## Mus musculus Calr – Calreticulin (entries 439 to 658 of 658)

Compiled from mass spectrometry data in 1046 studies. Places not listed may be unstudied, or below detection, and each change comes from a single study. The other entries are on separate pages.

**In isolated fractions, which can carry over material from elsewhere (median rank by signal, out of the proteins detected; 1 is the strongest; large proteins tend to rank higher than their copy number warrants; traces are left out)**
  cerebellum, synaptic membranes | rank 140 of 3000 (1 study)
  cortical neurons, axons | rank 88 of 1100 (1 study)
  testis, 80S ribosomes | rank 98 of 1400 (1 study)
  cancer-associated fibroblasts, culture medium | rank 160 of 3400 (1 study)
  heart left ventricle, soluble fraction | rank 160 of 3800 (1 study)
  liver, membranes | rank 160 of 3500 (1 study)
  brain, synaptic vesicles | rank 150 of 3100 (1 study)
  lung, insoluble fraction | rank 120 of 2000 (1 study)
  brain, nucleus | rank 150 of 3100 (1 study)
  frontal cortex, synaptosomes | rank 150 of 3000 (1 study)
  RAW264.7 cells, phagosomes | rank 150 of 2800 (1 study)
  bone marrow neutrophils, neutrophil extracellular traps | rank 190 of 4600 (1 study)
  bone marrow neutrophils, neutrophil extracellular traps (Mus musculus with SFTS virus) | rank 180 of 4200 (1 study)
  hippocampus, P2 membrane fraction | rank 160 of 2900 (1 study)
  kidney, integral membranes | rank 120 of 1700 (1 study)
  liver, nucleus | rank 160 of 2800 (1 study)
  Engelbreth-Holm-Swarm sarcoma, extracellular matrix | rank 130 of 1600 (1 study)
  mast cell intracellular traps, secretome | rank 66 of 440 (1 study)
  Tm1 cells, culture medium | rank 96 of 940 (1 study)
  hippocampus, synaptosomes | rank 200 of 3900 (6 studies, 89 to 400)
  cortical cultures, culture medium (Mus musculus with Human alphaherpesvirus 1) | rank 170 of 2600 (1 study)
  prefrontal cortex, synaptic membranes | rank 180 of 3100 (1 study)
  Neuro-2a cells, soluble fraction | rank 120 of 1300 (1 study)
  C2C12 myotubes, culture medium | rank 120 of 1200 (1 study)
  hippocampus, synaptic membranes | rank 180 of 2900 (1 study)
  dermal fibroblasts, culture medium | rank 76 of 510 (3 studies, 25 to 100)
  GT1-7 cells, light organelle pellet | rank 200 of 3500 (1 study)
  Melan-a cells, culture medium | rank 100 of 850 (1 study)
  embryonic fibroblasts, cytoplasm | rank 150 of 2000 (1 study)
  brain, membranes | rank 210 of 3700 (4 studies, 140 to 340)
  pancreas, peptide fraction (molecular weight cut-off filtrate) | rank 78 of 510 (1 study)
  triceps brachii muscle, soluble fraction | rank 95 of 720 (1 study)
  cerebellar neurons, axons | rank 120 of 1100 (1 study)
  astrocytes, culture medium | rank 210 of 3400 (1 study)
  cerebral cortex, cytosol | rank 320 of 8200 (1 study)
  brain, synaptoneurosomes | rank 240 of 4300 (1 study)
  hepatocytes, culture medium | rank 140 of 1400 (1 study)
  Matrigel, extracellular matrix | rank 80 of 460 (1 study)
  mast cells, secretome | rank 69 of 340 (1 study)
  cerebral cortex, synaptic membranes | rank 130 of 1100 (1 study)
  pancreatic cancer cells, culture medium | rank 210 of 2800 (1 study)
  liver, extracellular matrix | rank 210 of 2800 (1 study)
  kidney tubular epithelial cells, mitochondria | rank 150 of 1400 (1 study)
  hippocampus, cytosol | rank 350 of 7800 (1 study)
  intestinal organoids, mitochondria | rank 210 of 2700 (1 study)
  brain endothelial cells, culture medium | rank 200 of 2000 (1 study)
  skeletal muscle, soluble fraction | rank 260 of 3100 (1 study)
  striatum, synaptosomes | rank 410 of 7800 (1 study)
  GT1-7 cells, mitochondria | rank 280 of 3400 (1 study)
  macrophages, ribosomes | rank 180 of 1400 (1 study)
  TKE2 cells, extracellular vesicles | rank 170 of 1200 (1 study)
  brain, mitochondria | rank 240 of 2400 (3 studies, 230 to 310)
  stem cells, chromatin | rank 330 of 4300 (1 study)
  skeletal muscle, cytosol | rank 200 of 1500 (1 study)
  urinary bladder, integral membranes | rank 230 of 1800 (1 study)
  B16-F10 cells, extracellular vesicles | rank 210 of 1500 (1 study)
  cortical neurons, membranes | rank 240 of 1900 (1 study)
  lung, integral membranes | rank 260 of 2200 (1 study)
  4T1 cells, extracellular vesicles | rank 190 of 1100 (1 study)
  MC3T3-E1 cells, matrix vesicles | rank 230 of 1600 (1 study)
  striatum synaptosomes, synaptosomes | rank 290 of 2500 (1 study)
  T-cell blasts, exosomes | rank 320 of 3100 (1 study)
  striatum, extracellular vesicles | rank 160 of 790 (1 study)
  heart, membranes | rank 360 of 3800 (2 studies, 310 to 410)
  tail tendon, soluble fraction | rank 310 of 2600 (1 study)
  hippocampus, FACS-sorted mossy fiber synaptosomes | rank 300 of 2400 (1 study)
  cerebral cortex, synaptoneurosomes | rank 450 of 5500 (2 studies, 200 to 710)
  hippocampus, soluble fraction | rank 240 of 1500 (1 study)
  brown adipose tissue, mitochondria | rank 230 of 1300 (4 studies, 140 to 320)
  bone marrow, cytoplasm | rank 550 of 7300 (1 study)
  bone marrow-derived macrophages, extracellular vesicles | rank 190 of 830 (1 study)
  MIN6 cells, culture medium | rank 220 of 1100 (1 study)
  heart, integral membranes | rank 220 of 1100 (1 study)
  brain, peptide fraction (molecular weight cut-off filtrate) | rank 170 of 630 (1 study)
  heart, mitochondria | rank 290 of 1700 (5 studies, 220 to 460)
  embryonic tissues, ribosomes | rank 170 of 570 (1 study)
  reprogrammed hepatocytes, culture medium | rank 280 of 1700 (1 study)
  striatum, crude synaptosomes | rank 200 of 830 (1 study)
  B16-F1 cells, extracellular vesicles | rank 270 of 1500 (1 study)
  lung, nuclear extract | rank 610 of 7400 (1 study)
  forebrain, integral membranes | rank 320 of 1900 (1 study)
  spinal cord, insoluble fraction | rank 450 of 3800 (1 study)
  kidney, mitochondria | rank 300 of 1600 (1 study)
  synaptosomes | rank 370 of 2300 (2 studies, 300 to 440)
  cortical neuron neurites, neurites | rank 520 of 4500 (1 study)
  embryonic stem cells, cell surface | rank 260 of 1000 (1 study)
  T-cell blasts, T-cell immunological synaptosomes | rank 460 of 3300 (1 study)
  brain, myelin | rank 300 of 1300 (2 studies, 150 to 440)
  cytotoxic T cells, culture medium | rank 270 of 1000 (1 study)
  skeletal muscle, integral membranes | rank 280 of 1100 (1 study)
  spleen, integral membranes | rank 420 of 2200 (1 study)
  brain, synaptosomes | rank 380 of 1800 (1 study)
  brain and spinal cord, myelin | rank 600 of 4400 (1 study)
  sciatic nerve, myelin | rank 290 of 1000 (1 study)
  embryonic stem cells, nuclear extract | rank 530 of 3200 (2 studies, 480 to 580)
  C2C12 cells, nucleus | rank 720 of 5800 (1 study)
  B16-F1R2 cells, extracellular vesicles | rank 370 of 1500 (1 study)
  SCLC cells, extracellular vesicles | rank 480 of 2300 (1 study)
  liver, nuclear extract | rank 850 of 6500 (1 study)
  embryonic stem cells, mitotic chromosomes | rank 600 of 3100 (1 study)
  iKras PDAC cells, OOPS organic phase | rank 570 of 2600 (1 study)
  kidney, nuclear extract | rank 1000 of 7200 (1 study)
  embryonic stem cells, nucleus | rank 780 of 4200 (3 studies, 260 to 820)
  epiblast stem cells, chromatin | rank 760 of 4000 (1 study)
  iKras PDAC cells, RNA-bound proteins (OOPS interface) | rank 630 of 2200 (1 study)
  heart, decellularized extracellular matrix | rank 700 of 2600 (1 study)
  striatum, synaptic membranes | rank 730 of 2700 (2 studies, 610 to 850)
  early differentiated embryonic stem cells, chromatin | rank 960 of 4200 (1 study)
  pluripotent stem cells, chromatin | rank 1200 of 5600 (1 study)
  brain endothelial cells, extracellular vesicles | rank 1200 of 4900 (1 study)
  embryonic stem cells, chromatin | rank 1500 of 6100 (2 studies, 1100 to 1900)

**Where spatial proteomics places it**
  endoplasmic reticulum and golgi apparatus | E14TG2a cells
  endoplasmic reticulum | cortical neurons

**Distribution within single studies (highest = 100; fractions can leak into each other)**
  metaphase II oocytes 100, germinal vesicle oocytes 84, 1-cell embryo 83, 2-cell embryo 62, down to morula 10
  liver 100, kidney 46, brain 29
  lung 100, spleen 49, kidney 48, thymus 28
  MII oocytes 100, late 1-cell embryo 88, 4-cell embryo 78, late 2-cell embryo 78, down to morula 22
  tendon 100, muscle-tendon junction 38, skeletal muscle 27
  liver 100, kidney 51, brain 31
  liver 100, bone marrow 58, subcutaneous white adipose tissue 56, kidney 56, down to brain 20
  fractions of 4T1 cells: motile vesicles 100, blebbisomes 16, 2800 g pellet 8, large extracellular vesicles 4, down to small extracellular vesicles 1

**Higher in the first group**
  obese vs lean mice, SEC-isolated AdEVs [adipocyte-derived extracellular vesicles from epididymal white adipose tissue of male C57BL/6J mice, isolated by size-exclusion chromatography]: 1.5-fold (n=4)
  day 17 vs day 15 [amniotic fluid of mouse fetuses]: 4.8-fold (n=3)
  high-fat diet vs regular chow diet, 6 months [aorta of Ldlr-deficient mice]: 1.7-fold (n=4)
  activated vs naive [primary B cells from mouse lymph nodes]: 1.7-fold (n=3)
  Candida albicans infection (5 days) vs PBS injection [flow-sorted bone marrow neutrophils of adult mice]: 2.1-fold (n=3)
  cold (6 °C) for 7 days vs thermoneutrality (30 °C) [crude mitochondrial fraction from brown adipose tissue of adult mice]: 1.6-fold (n=3)
  Igf2 GGCT motif deletion vs wild type [C2C12 mouse myoblast cell lysates]: 2.4-fold
  AICAR (0.5 mM, 6 h) vs untreated [conditioned serum-free medium of differentiated C2C12 myotubes]: 1.6-fold (n=5)
  CD3/CD28 activation for 24 h vs non-stimulated, empty vector [primary CD4+ T cells from mice transduced with an empty vector]: 1.5-fold (n=4)
  neonatal vs normal-hearing adult [cochleae of male BALB/c mice vs cochleae of adult male BALB/c mice]: 3-fold (n=3)
  wild-type C. rodentium-attached cells (6 dpi) vs uninfected [EpCAM+ colonic epithelial cells sorted from distal colon of C57BL/6 mice]: 1.4-fold (n=3)
  CRM12 C. rodentium-attached cells (6 dpi) vs uninfected [EpCAM+ colonic epithelial cells sorted from distal colon of C57BL/6 mice]: 1.4-fold (n=3)
  lysolecithin lesion at 7 dpi vs no injection [corpus callosum of mice]: 1.6-fold (n=4)
  lysolecithin lesion at 14 dpi vs no injection [corpus callosum of mice]: 1.5-fold (n=5)
  CYLD-deficient vs wild-type, day 3 of reprogramming [mouse embryonic fibroblasts and early iPSC colonies during reprogramming with Yamanaka factors]: 1.8-fold (n=3)
  heterozygous Chchd10 mutant knock-in vs wild type [heart tissue of mice]: 1.4-fold (n=4)
  hypoxia (10% O2) 48 h vs normoxia [mouse HL-1 cardiomyocyte cells]: 1.6-fold (n=3)
  AEP knockout vs wild type [kidney lysosomal fractions of mice]: 1.6-fold (n=3)
  Slc33a1 knockout with empty vector vs Slc33a1 cDNA add-back [Slc33a1 knockout KPK mouse lung cancer cells]: 1.6-fold (n=3)
  DEN-induced tumor vs saline-treated liver [mitochondria isolated from liver of adult C3H/HeJ mice]: 1.7-fold (n=8)
  DEN-induced tumor vs nontumor tissue of DEN-treated mice [mitochondria isolated from liver of adult C3H/HeJ mice]: 1.8-fold (n=9)
  Apc/Smad4 intestinal cancer cachexia vs wild-type littermates, females [liver of C57BL/6N-background mice]: 1.4-fold (n=2)
  Apc/Smad4 intestinal cancer cachexia vs wild-type littermates, males [liver of C57BL/6N-background mice]: 1.6-fold (n=2)
  SEKI melanoma xenograft cachexia vs tumour-free controls, females [liver of BALB/c nude mice]: 1.6-fold (n=2)
  SEKI melanoma xenograft cachexia vs tumour-free controls, males [liver of BALB/c nude mice]: 1.5-fold (n=2)
  lorlatinib vs DMSO [mouse lung tumor-derived cells expressing Eml4-Alk variant 1]: 1.6-fold (n=4)
  IL-4 vs untreated [cultured primary mouse mast cells]: 1.7-fold (n=4)
  IgE and IL-4 vs untreated [cultured primary mouse mast cells]: 1.9-fold (n=4)
  IL-4 and IL-33 vs untreated [cultured primary mouse mast cells]: 2.3-fold (n=4)
  IgE, IL-4 and IL-33 vs untreated [cultured primary mouse mast cells]: 2.4-fold (n=4)
  day 21 vs day 7 of osteogenic differentiation [matrix vesicles isolated from extracellular matrix of MC3T3-E1 mouse osteoblast cultures]: 3.9-fold (n=3)
  Ndufs4 knockout vs non-targeting control [allograft tumors of mouse melanoma cells grown in C57BL/6 mice]: 1.4-fold (n=4)
  postnatal day 5 vs day 2 [oocytes isolated from mouse ovaries]: 2.6-fold (n=6)
  beta-cell Atg7 knockout vs littermate control [islets of Langerhans from young adult mice]: 2.2-fold (n=3)
  Pkp2 conditional knockout vs control [right ventricle of mice]: 2.1-fold (n=5)
  zygotene vs leptotene spermatocytes [sorted male germ cells from mouse testis]: 2.2-fold (n=3)
  female vs male, in aged mice [tear fluid of C57BL/6 mice]: 1.6-fold (n=9)
  proximal tubule megalin deletion vs Cre-negative control, before cardiac arrest and CPR [24 h urine collections from adult LRP2(fl/fl);apoE-Cre mice]: 3-fold (n=2)

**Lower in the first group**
  low-quality vs standard-quality feeder layer, medium at 6 h [conditioned medium of lethally irradiated mouse 3T3-J2 fibroblast feeder cells]: 1.5-fold (n=3)
  8-cell embryo vs 4-cell embryo [8-cell embryos from C57BL/6J female x PWK/PhJ male mice vs 4-cell embryos from C57BL/6J female x PWK/PhJ male mice]: 6-fold (n=2)
  8-cell embryo vs 4-cell embryo [mouse oocytes and preimplantation embryos]: 2.6-fold (n=3)
  trametinib plus nintedanib (3 days) vs untreated [secreted proteins in concentrated culture supernatant of mouse 9091 pancreatic cancer cells]: 2-fold (n=3)
  blastocyst vs full-grown oocyte [blastocysts from C57BL/6J female x PWK/PhJ male mice, cultured in vitro from 8-cell embryos vs full-grown oocytes of C57BL/6J female mice]: 3.3-fold (n=2)
  Compound 27 Elovl1 inhibitor (7 days) vs vehicle [membrane fraction of bone marrow cells from INR leukemic mice co-cultured with bone marrow endothelial cells]: 3.3-fold (n=3)
  aged vs postnatal day 25 [brain of mice]: 3.4-fold (n=3)
  3 months vs 1 month old, wild type [crude synaptic vesicle fraction from brains of mice]: 1.4-fold (n=3)
  DSS colitis day 80 vs healthy [decellularized extracellular matrix of colon from mice]: 4.1-fold (n=5)
  day 3 vs day 0 of reprogramming, wild-type [mouse embryonic fibroblasts and early iPSC colonies during reprogramming with Yamanaka factors]: 2.4-fold (n=3)
  day 3 vs day 0 of reprogramming, CYLD-deficient [mouse embryonic fibroblasts and early iPSC colonies during reprogramming with Yamanaka factors]: 2-fold (n=3)
  postnatal day 1 vs embryonic day 15.5, wild type [whole lenses of postnatal day 1 C57BL/6J mice vs whole lenses of embryonic day 15.5 C57BL/6J mice]: 1.4-fold (n=3)
  postnatal day 30 vs postnatal day 1, wild type [whole lenses of postnatal day 30 C57BL/6J mice vs whole lenses of postnatal day 1 C57BL/6J mice]: 2.5-fold (n=3)
  liver-specific Lonp1 knockout vs wild type [liver of mice]: 2.1-fold (n=3)
  450 mOsm/l medium vs 350 mOsm/l control, both at 37 °C [quiescent primary lung fibroblasts from mice, grown to confluence in culture]: 1.4-fold (n=2)
  32 °C vs 37 °C, both in 350 mOsm/l medium [quiescent primary lung fibroblasts from mice, grown to confluence in culture]: 2.1-fold (n=2)
  4F mini-oocytes (day 21) vs in vivo fully grown oocytes [oocyte-like cells (mini-oocytes) induced in culture from mouse embryonic stem cells vs fully grown oocytes collected from ovaries of mice]: 3.2-fold (n=3)
  morula vs 8-cell embryo [mouse oocytes and pre-implantation embryos, zona pellucida removed]: 2.8-fold (n=2)
  R6/2 vs non-carrier, both with astrocyte-targeted ZFP [striatum of mice]: 3.2-fold (n=3)

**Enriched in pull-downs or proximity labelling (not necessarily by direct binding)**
  Twinkle-K320E-APEX2 vs empty vector [APEX2 proximity-labelling streptavidin pull-downs from mouse C2C12 myoblasts]: 2.1-fold (n=3)
  VGLL3-Flag pull-down vs empty vector control, differentiated myotubes [anti-FLAG pull-downs from mouse C2C12 myotubes differentiated for 72 h and transduced with retrovirus]: 2.2-fold (n=3)
  HDAC1-FLAG pull-down vs control pull-down [anti-FLAG pull-downs from mouse embryonic fibroblasts]: quantified only in HDAC1-FLAG (n=4)
  BirA*-LSD1 pull-down vs BirA*-NLS, before retinoic acid [streptavidin pull-downs from mouse embryonic stem cells stably expressing BirA* fusion proteins]: 3.1-fold (n=4)
  EGFP-Fis1 pull-down vs EGFP-OMP25 pull-down [anti-GFP pull-downs from mouse fibroblasts expressing EGFP-tagged bait]: 6-fold (n=3)
  biotin added vs no biotin, after yeast cell uptake [streptavidin pull-downs from mouse MuTuDC dendritic cells expressing TurboID-IRAP]: 5.1-fold (n=4)
  B2 SINE 5' fragment RNA pull-down vs biotin-only pull-down [sciatic nerve axoplasm of mice, pulled down with biotinylated RNA]: 5.4-fold (n=3)
  B2 SINE 3' fragment RNA pull-down vs biotin-only pull-down [sciatic nerve axoplasm of mice, pulled down with biotinylated RNA]: 4.8-fold (n=3)

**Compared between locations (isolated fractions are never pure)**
  big EVs vs small EVs [Mus musculus 4T1 cells]: quantified only in big EVs (n=3)
  MoVes vs small EVs [extracellular vesicles from mouse 4T1 breast cancer cells]: 170-fold higher (n=3)
  MoVes vs large EVs [extracellular vesicles from mouse 4T1 breast cancer cells]: 22-fold higher (n=3)
  MDVs vs parental mitochondria, PINK1 wild-type [Mus musculus brain]: 2-fold higher (n=3)
  pericentric heterochromatin vs whole nuclei, brain [Mus musculus brain]: 180-fold lower (n=3)
  brain capillary fraction vs whole brain lysate [Mus musculus]: 1.7-fold higher (n=4)
  isolated brain endothelial cells vs full brain tissue [Mus musculus]: 3.3-fold higher (n=4)
  secretory progenitors and deep crypt secretory cells vs stem cells [Mus musculus]: 1.6-fold higher (n=3)
  tuft cells vs secretory progenitors and deep crypt secretory cells [Mus musculus]: 2.2-fold lower (n=3)
  cTECs vs mTECs [Mus musculus]: 1.5-fold lower (n=3)
  distal vs proximal colon epithelium [Mus musculus]: 1.6-fold lower (n=4)
  crypt region (Paneth cell-enriched) vs villi [laser-capture microdissected regions of mouse small intestine]: 3.1-fold higher (n=3)
  crypt region (Paneth cell-enriched) vs smooth muscle [laser-capture microdissected regions of mouse small intestine]: 2.8-fold higher (n=3)
  kidney vs brain [Mus musculus]: 1.6-fold higher (n=2)
  liver vs kidney [Mus musculus]: 1.4-fold higher (n=4)
  liver vs brain [Mus musculus]: 3.4-fold higher (n=2)
  pericentric heterochromatin vs whole nuclei, liver [Mus musculus liver]: 120-fold lower (n=3)
  liver vs brain [Mus musculus]: 3.2-fold higher (n=2)
  lung vs kidney [Mus musculus]: 1.8-fold higher (n=3)
  lung vs liver [Mus musculus membranes]: 1.7-fold lower (n=3)
  lung vs liver, ZT7 [Mus musculus nuclear extract]: 3.5-fold higher (n=3)
  pDC vs cDC1 [Mus musculus]: 1.6-fold lower (n=4)
  pDC vs cDC2 [Mus musculus]: 1.6-fold higher (n=4)
  epithelial cell-enriched fraction vs whole jejunum tissue [Mus musculus]: 1.7-fold higher (n=9)
  TIS vs parental cell lysate [Mus musculus T-cell blasts]: 2.3-fold lower (n=3)
  exosomes vs parental cell lysate [Mus musculus T-cell blasts]: 2.1-fold lower (n=3)
  tendon vs central muscle [soleus muscle of mice, dissected into parts]: 3.8-fold higher (n=4)
  tendon vs muscle-tendon junction [soleus muscle of mice, dissected into parts]: 2.5-fold higher (n=4)
  thymus vs spleen [Mus musculus]: 1.9-fold lower (n=3)

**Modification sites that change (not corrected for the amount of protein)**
  S195 phosphorylation (P14211): 32 °C vs 37 °C, both in 350 mOsm/l medium [quiescent primary lung fibroblasts from mice, grown to confluence in culture]: 1.7-fold lower (n=2)
  S53 phosphorylation (P14211): 450 mOsm/l medium vs 350 mOsm/l control, both at 37 °C [quiescent primary lung fibroblasts from mice, grown to confluence in culture]: 2.6-fold lower (n=2)
  S53 phosphorylation (P14211): 32 °C vs 37 °C, both in 350 mOsm/l medium [quiescent primary lung fibroblasts from mice, grown to confluence in culture]: 4.7-fold lower (n=2)
  S69 phosphorylation (P14211): dexamethasone vs untreated, both unstimulated [mouse 3T3-L1 adipocytes differentiated in culture]: 2.4-fold higher (n=4)